Sus scrofa A0A8D0XV67 (Isocitrate dehydrogenase)

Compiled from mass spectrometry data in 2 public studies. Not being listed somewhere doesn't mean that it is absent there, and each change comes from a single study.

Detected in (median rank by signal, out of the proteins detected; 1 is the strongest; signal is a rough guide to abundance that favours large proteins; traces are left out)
• small intestine submucosa — no. 380 of 1300 (1 study)
• vocal fold — no. 810 of 1600 (1 study)
• heart — no. 820 of 1400 (1 study)